# Homo sapiens m-AAA protease-interacting protein 1, mitochondrial (MAIP1) (entries 1 to 214 of 642)

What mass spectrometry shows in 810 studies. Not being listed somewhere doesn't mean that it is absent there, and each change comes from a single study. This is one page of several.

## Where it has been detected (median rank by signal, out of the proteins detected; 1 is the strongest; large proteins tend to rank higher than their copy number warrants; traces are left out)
cancer cell lines — no. 810 of 6600 (1 study)
iPSC-derived cardioids — no. 860 of 4600 (1 study)
Huh7 cells (Homo sapiens with MERS coronavirus) — no. 1100 of 6900 (1 study)
differentiated neural progenitor cells — no. 1100 of 5900 (1 study)
NCI-H660 cells — no. 1400 of 9500 (1 study)
Huh7 cells (Homo sapiens with Severe acute respiratory syndrome coronavirus 2) — no. 1300 of 7600 (1 study)
JHOC-5 cells — no. 1300 of 6900 (2 studies, 1100 to 1400)
patient-derived tumoroids — no. 1300 of 6600 (1 study)
jejunal enterocytes — no. 1200 of 6200 (1 study)
N/TERT-1 keratinocytes — no. 1300 of 6900 (1 study)
KURAMOCHI cells — no. 1100 of 5100 (1 study)
Hep3B2.1-7 cells — no. 1300 of 6600 (1 study)
bladder cancer cell lines — no. 1200 of 4900 (1 study)
induced hepatocytes — no. 1300 of 5900 (1 study)
proximal tubular epithelial cells — no. 1400 of 6400 (1 study)
QH cells — no. 1000 of 3500 (1 study)
ES-2 cells — no. 1200 of 4800 (1 study)
293T cells — no. 1600 of 7600 (1 study)
IGROV1 cells — no. 1300 of 5200 (1 study)
RH36 cells — no. 1200 of 4300 (1 study)
293T cells (Homo sapiens with Severe acute respiratory syndrome coronavirus 2) — no. 1600 of 7600 (1 study)
liver spheroids — no. 1100 of 3700 (2 studies, 960 to 1200)
occipital artery — no. 1200 of 4200 (1 study)
OV231 cells — no. 1600 of 7200 (1 study)
HMC3 cells — no. 1700 of 8100 (2 studies, 1200 to 2100)
CD4+ CAR-T cells — no. 1300 of 5100 (1 study)
breast cell lines — no. 920 of 2300 (1 study)
ovarian clear cell carcinoma cells — no. 1500 of 6100 (1 study)
NIH:OVCAR-3 cells — no. 1300 of 4900 (1 study)
T2 cells — no. 1300 of 4700 (1 study)
CaOV3 cells — no. 1400 of 5000 (1 study)
colorectal cancer organoids — no. 1500 of 6200 (3 studies, 810 to 1700)
heart left ventricle — no. 1600 of 6800 (2 studies)
Huh7 cells (Homo sapiens with SARS coronavirus) — no. 1600 of 6500 (1 study)
gastric cancer cell lines — no. 1800 of 7500 (1 study)
SiHa cells (Homo sapiens with Human papillomavirus type 16) — no. 1300 of 3900 (1 study)
U1 cells (Homo sapiens with Human immunodeficiency virus 1) — no. 1700 of 6400 (1 study)
GP2d cells — no. 1600 of 6200 (1 study)
colon cancer cells — no. 1600 of 6100 (1 study)
A673 cells — no. 1700 of 6300 (1 study)
OVSAHO cells — no. 1500 of 5000 (1 study)
hepatocyte spheroids — no. 1200 of 3200 (3 studies, 1200 to 1500)
AMO-1 cells — no. 1600 of 5300 (1 study)
glioblastoma cells — no. 1800 of 7200 (3 studies, 1700 to 2400)
SK-MEL-28 cells — no. 1800 of 7000 (2 studies, 1200 to 2400)
BT-474 cells — no. 1900 of 7700 (2 studies, 1500 to 2300)
THP-1 macrophages (Homo sapiens with Vaccinia virus) — no. 1800 of 7200 (1 study)
RD cells — no. 1900 of 7700 (2 studies, 1800 to 2000)
valve interstitial cells — no. 2000 of 7600 (1 study)
LS174T cells — no. 1600 of 4700 (2 studies, 960 to 2200)
astrocytes (Homo sapiens with Human immunodeficiency virus 1 with Severe acute respiratory syndrome coronavirus 2) — no. 1700 of 5600 (1 study)
HFFF2 cells (Homo sapiens with Human betaherpesvirus 5) — no. 1900 of 6800 (1 study)
HepG2 cells — no. 1900 of 6700 (17 studies, middle half 1500 to 2300)
Mast97 cells — no. 2100 of 8700 (1 study)
HT-29 cells — no. 1900 of 7100 (6 studies, 1600 to 3200)
jejunal mucosa — no. 1900 of 6400 (1 study)
SW1463 cells — no. 2200 of 8600 (1 study)
HL-60 cells — no. 1800 of 5700 (3 studies, 1600 to 3400)
temporal artery — no. 1500 of 4200 (1 study)
KCNR cells — no. 2200 of 8700 (1 study)
MIA PaCa-2 cells — no. 1800 of 6100 (9 studies, middle half 1600 to 2600)
prostate cancer organoids — no. 2000 of 7100 (1 study)
kidney — no. 1400 of 3600 (4 studies, 1000 to 2400)
SK-OV-3 cells — no. 1600 of 4900 (2 studies, 1300 to 2000)
BLM cells — no. 2100 of 7700 (1 study)
primary hepatocytes — no. 1700 of 5400 (2 studies, 1700 to 1800)
platelets — no. 1400 of 3500 (2 studies, 950 to 1900)
Huh7 cells — no. 2000 of 7400 (9 studies, middle half 1400 to 2300)
OVCAR-3 cells — no. 2200 of 8700 (2 studies, 1900 to 2500)
astrocytes — no. 1800 of 5600 (1 study)
iPSC-derived retinal pigment epithelium — no. 2100 of 7600 (1 study)
OE33 cells — no. 1500 of 3700 (1 study)
K029A cells — no. 2000 of 6600 (1 study)
astrocytes (Homo sapiens with Severe acute respiratory syndrome coronavirus 2) — no. 1800 of 5600 (1 study)
kidney tubules — no. 1700 of 5000 (1 study)
BE(2)-C cells — no. 2100 of 7400 (1 study)
CD4+ T cells — no. 2100 of 7700 (2 studies, 1100 to 3100)
SK-MEL-147 cells — no. 2200 of 8000 (1 study)
left ventricle myocardium — no. 1300 of 2700 (2 studies, 1200 to 1400)
KM12L4a cells — no. 1800 of 5600 (1 study)
PSN1 cells — no. 2300 of 8900 (1 study)
HEK293T cells (Homo sapiens with Severe acute respiratory syndrome coronavirus 2) — no. 1800 of 5200 (1 study)
SF188 cells — no. 1300 of 2800 (1 study)
HMy2.C1R cells — no. 2200 of 7700 (1 study)
left ventricle — no. 1800 of 5000 (5 studies, 1500 to 2300)
Flp-In T-REx 293 cells — no. 2300 of 8300 (1 study)
MCF7 and T47D cells — no. 2100 of 7400 (1 study)
induced neurons — no. 2200 of 7600 (3 studies, 960 to 3800)
NCI-H1975 cells — no. 2200 of 7900 (1 study)
interventricular septum — no. 1900 of 5400 (1 study)
NALM-6 cells — no. 2300 of 8100 (1 study)
LNCaP cells — no. 2000 of 6300 (5 studies, 1200 to 2600)
HCT-15 cells — no. 1900 of 5400 (1 study)
A431 cells — no. 2300 of 7900 (3 studies, 1600 to 2500)
SCC61 cells — no. 1500 of 3300 (1 study)
osteosarcoma cells — no. 2200 of 7100 (1 study)
prostate tumor orthograft (Homo sapiens with Mus musculus) — no. 1400 of 3000 (1 study)
MAST109 cells — no. 2400 of 8700 (1 study)
UM-UC-3 cells — no. 1700 of 4100 (2 studies, 1600 to 1800)
right ventricle myocardium — no. 1300 of 2600 (1 study)
WM239A cells — no. 2200 of 7200 (1 study)
IMR-90 cells — no. 2200 of 7500 (1 study)
HepaRG cells — no. 1200 of 2200 (2 studies, 1100 to 1300)
OCI-Ly1 cells — no. 2300 of 7900 (1 study)
Calu-3 cells — no. 2300 of 7400 (2 studies, 950 to 3600)
NUGC-4 cells — no. 1300 of 2300 (1 study)
MOLM-13 cells — no. 2300 of 7600 (2 studies, 1700 to 2900)
brain organoids (Homo sapiens with Oropouche virus) — no. 1900 of 5200 (1 study)
SW620 cells — no. 2200 of 6800 (3 studies, 2200 to 2300)
mammary xenograft tumor (Homo sapiens with Mus musculus) — no. 2400 of 8100 (1 study)
germinal vesicle oocytes — no. 2100 of 6000 (1 study)
DLD-1 cells — no. 2200 of 6600 (5 studies, 1800 to 2700)
KM12SM cells — no. 2200 of 6700 (1 study)
iPSC-derived cardiac cells — no. 2200 of 6800 (1 study)
MCF10A cells — no. 2200 of 6800 (6 studies, 1500 to 3500)
iPSC-derived neurons — no. 2300 of 6900 (5 studies, 1500 to 3200)
giant cell tumor of bone cells — no. 2300 of 7000 (1 study)
induced pluripotent stem cells — no. 2400 of 7800 (13 studies, middle half 2200 to 3000)
Calu-3 cells (Homo sapiens with Severe acute respiratory syndrome coronavirus 2) — no. 2400 of 7400 (4 studies, 1200 to 3600)
pancreatic β-like cell spheroids — no. 1300 of 2400 (1 study)
SK-HEP-1 cells — no. 1700 of 3600 (1 study)
leukemic stem/progenitor cells — no. 2400 of 7800 (1 study)
hepatocytes — no. 1600 of 3500 (7 studies, 1300 to 1700)
skin — no. 2000 of 5200 (1 study)
SNU-C5 cells (Homo sapiens with Escherichia coli) — no. 2700 of 9100 (1 study)
UMRC-2 cells — no. 1400 of 2400 (1 study)
AC16 cells — no. 2300 of 6500 (2 studies, 2200 to 2300)
dermal microvascular endothelial cells — no. 2300 of 6700 (2 studies)
melanoma — no. 2400 of 7300 (1 study)
NB1 cells — no. 2600 of 8300 (2 studies, 2000 to 3200)
cardiac organoids — no. 2100 of 5200 (2 studies, 1700 to 2500)
liver — no. 2000 of 4800 (18 studies, middle half 1500 to 2200)
cancer-associated fibroblasts — no. 2300 of 6700 (2 studies, 2100 to 2600)
heart — no. 1900 of 4300 (2 studies, 1300 to 2500)
kidney cortex — no. 2000 of 4600 (2 studies, 1600 to 2300)
HaCaT cells — no. 2400 of 7100 (4 studies, 1300 to 4600)
mobilized peripheral blood CD34+ cells — no. 2600 of 8300 (1 study)
Jurkat cells — no. 2300 of 6500 (11 studies, middle half 2200 to 3500)
RMG-1 cells — no. 1500 of 2500 (1 study)
CHME3 cells — no. 1800 of 3800 (1 study)
HAP1 cells — no. 2400 of 7100 (10 studies, middle half 2200 to 2800)
glioblastoma stem cells — no. 1400 of 2500 (1 study)
C3A cells — no. 1700 of 3400 (1 study)
Ramos cells — no. 2400 of 6600 (3 studies, 2200 to 2400)
SNU-C5 cells — no. 2600 of 8000 (1 study)
MKN45 cells — no. 1400 of 2400 (1 study)
HSMM-C3 cells — no. 1900 of 4100 (1 study)
cardiac microtissue — no. 1700 of 3300 (1 study)
SW480 cells — no. 2500 of 6900 (7 studies, 2000 to 3700)
KM12C cells — no. 2500 of 6800 (1 study)
low-grade serous ovarian cancer cells — no. 1700 of 3400 (1 study)
SNU-423 cells — no. 2400 of 6600 (1 study)
HEL92.1.7 cells — no. 2300 of 5800 (1 study)
prostate cancer cells — no. 2800 of 8400 (2 studies, 2700 to 2800)
MEG-01 cells — no. 2600 of 7300 (2 studies, 2400 to 2800)
U2OS cells — no. 2400 of 6500 (14 studies, middle half 1700 to 3100)
stem cell-derived cerebral organoids — no. 2300 of 5600 (1 study)
T-REx-293 cells — no. 2500 of 7100 (2 studies, 2100 to 3000)
Ewing sarcoma xenograft tumors (Homo sapiens with Mus musculus) — no. 2300 of 5600 (1 study)
hepatic stellate cells — no. 2400 of 6400 (1 study)
jejunal enteroids — no. 2500 of 6700 (1 study)
nasal epithelium ALI culture — no. 2000 of 4300 (1 study)
colon goblet cells — no. 2500 of 6800 (1 study)
A549 cells (Homo sapiens with Influenza A virus) — no. 2800 of 8600 (3 studies, 2500 to 3100)
pericytes — no. 2500 of 6500 (1 study)
LGG275 astrocytoma cells — no. 2200 of 5300 (1 study)
PEO1 cells — no. 2400 of 6300 (1 study)
A2780 cells — no. 2600 of 7300 (3 studies, 1100 to 4000)
HepAD38 cells — no. 2100 of 4400 (1 study)
HFF-1 cells — no. 2300 of 5400 (3 studies, 1800 to 3500)
MCF-7 cells — no. 2500 of 6400 (20 studies, middle half 2000 to 2800)
intestinal organoid monolayers (Homo sapiens with microbial community) — no. 2500 of 6300 (1 study)
H441 cells — no. 2700 of 7600 (3 studies, 1600 to 4500)
RPE1 cells — no. 2200 of 5100 (2 studies, 1900 to 2500)
pluripotent stem cells — no. 2300 of 5600 (1 study)
JSQ-3 cells — no. 1800 of 3300 (1 study)
MV4-11 cells — no. 2600 of 7000 (4 studies, 2100 to 3100)
colon organoids — no. 2700 of 7500 (1 study)
nasal epithelium ALI culture (Homo sapiens with Severe acute respiratory syndrome coronavirus 2) — no. 2100 of 4300 (1 study)
HEK293T cells — no. 2400 of 5800 (27 studies, middle half 2100 to 3000)
QBI-293 cells — no. 2600 of 7000 (1 study)
OV81.2 cells — no. 2700 of 7200 (1 study)
pancreatic tumor — no. 2900 of 8200 (2 studies, 2100 to 3700)
WaGa cells (Homo sapiens with Merkel cell polyomavirus) — no. 2000 of 4200 (1 study)
RPMI-8226 cells — no. 2500 of 6200 (2 studies, 2000 to 3000)
Kasumi-1 cells — no. 2400 of 5900 (1 study)
bile duct — no. 2200 of 4600 (1 study)
iPSC-derived cardiomyocytes — no. 2500 of 6200 (5 studies, 1800 to 2700)
SQ20B cells — no. 1800 of 3200 (1 study)
SW1710 cells — no. 1600 of 2500 (1 study)
bone marrow mesenchymal stem cells — no. 2700 of 7100 (1 study)
U937 cells — no. 2400 of 5800 (5 studies, 2000 to 3000)
HFFF2 cells — no. 2600 of 6700 (1 study)
brain — no. 2400 of 5500 (2 studies, 2100 to 2700)
osteoblasts — no. 2700 of 7100 (1 study)
colorectal tumor — no. 2900 of 8000 (2 studies, 2400 to 3400)
breast tumor — no. 2400 of 5700 (2 studies, 1400 to 3400)
VL-17A cells — no. 2500 of 6100 (1 study)
iPSC-derived endothelial cells — no. 2600 of 6700 (1 study)
Hs 578T cells — no. 2500 of 5800 (1 study)
2-cell embryo — no. 2500 of 6100 (1 study)
HK-2 cells — no. 2200 of 4600 (2 studies)
skeletal muscle fibers — no. 1700 of 2800 (2 studies, 1600 to 1800)
prefrontal cortex — no. 3000 of 8500 (1 study)
PC-3 cells — no. 2700 of 6900 (7 studies, 1700 to 4100)
amniotic fluid cells — no. 1700 of 2700 (1 study)
LP-1 cells — no. 2900 of 8100 (1 study)
RS4;11 cells — no. 2500 of 5800 (1 study)
pancreatic duct-like organoids — no. 2100 of 4200 (1 study)
SK-BR-3 cells — no. 2200 of 4400 (2 studies, 2100 to 2200)
LS180 cells — no. 3400 of 11000 (1 study)
pheochromocytoma cells — no. 2000 of 3600 (1 study)
HSC-6 cells — no. 1900 of 3200 (1 study)
lung — no. 3100 of 8800 (3 studies, 2400 to 4600)